## GC-MS metabolite profile of lung from wild-type C57BL/6J female mice breathing room air

Whole lungs were taken from lean young adult female C57BL/6J mice that had spent three hours in an exposure chamber breathing room air and were killed a day later. Blood was flushed from the lungs with cold saline before freezing. Polar and semi-volatile metabolites were derivatized and measured by gas chromatography–mass spectrometry.

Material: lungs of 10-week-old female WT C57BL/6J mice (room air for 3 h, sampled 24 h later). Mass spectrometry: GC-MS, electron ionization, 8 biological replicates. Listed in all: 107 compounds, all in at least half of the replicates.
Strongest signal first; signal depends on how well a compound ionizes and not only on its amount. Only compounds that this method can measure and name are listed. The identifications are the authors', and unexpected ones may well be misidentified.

- Phosphate
- Glycine
- Glutamic acid
- Alanine
- Aspartic acid
- Lactic acid
- Cholesterol
- myo-Inositol
- Ascorbic acid
- Glycerol
- SM with a 16:0 acyl chain
- Serine
- Glycerol 3-phosphate
- Glucose
- Urea
- Pyrophosphate
- Phosphoethanolamine
- Citric acid
- Oleic acid
- Xanthine
- Glucose 6-phosphate
- Uracil
- Malic acid
- Hypotaurine
- SM 18:1;O2/18:0
- Ethanolamine
- Maltose
- 2-Aminoadipic acid
- Fructose 6-phosphate
- DG 16:0_16:0
- Lysine
- Maltotriose
- Methylphosphate
- Pentose phosphate
- scyllo-Inositol
- Asparagine
- cis-Vaccenic acid
- N-Acetylneuraminic acid
- Ornithine
- Mannose
- 3-Hydroxybutyric acid
- Benzoic acid
- Inositol 1-phosphate
- 1,5-Anhydroglucitol
- Mannose 6-phosphate
- trans-4-Hydroxyproline
- MG 16:0
- Glycerol 2-phosphate
- Campesterol
- Adenine
- 3-Phosphoglyceric acid
- beta-Alanine
- Threonic acid
- Fumaric acid
- Cysteine
- Dihydrocholesterol
- Sarcosine
- 2-Aminobutyric acid
- MG 18:0
- Pentadecanoic acid
- N-Glycolylneuraminic acid
- 2-Hydroxyglutaric acid
- Glucaric acid
- 2-Hydroxybutyric acid
- 5-Hydroxyindoleacetic acid
- Squalene	detected in 7 of 8
- Putrescine
- alpha-Tocopherol
- Ribose 5-phosphate
- Ribose
- Dehydroascorbic acid
- Mannose 1-phosphate
- Xylonic acid
- Fructose
- UDP-galactose	detected in 7 of 8
- MG 18:1
- Methyl palmitate	detected in 7 of 8
- Allantoin
- 3-Hydroxyisobutyric acid
- 7beta-Hydroxycholesterol
- GABA
- 6-Phosphogluconic acid
- N-Acetylglycine
- chiro-Inositol
- beta-Sitosterol	detected in 7 of 8
- Sorbitol
- Homoserine
- N-Acetylglucosamine
- Erythronic acid
- gamma-Glutamylglycine
- 7alpha-Hydroxycholesterol
- Glyceric acid	detected in 7 of 8
- Lathosterol	detected in 6 of 8
- Erythritol
- Sedoheptulose 7-phosphate
- Xylitol
- Arabitol
- Gulonolactone
- Phosphoenolpyruvic acid
- Mannitol	detected in 6 of 8
- N-Acetylaspartic acid	detected in 4 of 8
- Orotic acid	detected in 6 of 8
- Glycylglycine
- S-Methylcysteine
- Ribulose	detected in 6 of 8
- 2-Hydroxyisovaleric acid	detected in 4 of 8
- 7-Ketocholesterol	detected in 6 of 8

Free phosphate, glycine, glutamate and alanine lead the list. In derivatized GC-MS extracts, part of the free phosphate can come from breakdown of phosphorylated compounds during sample preparation. The plant sterols campesterol and beta-sitosterol are of plant origin and presumably come from the diet.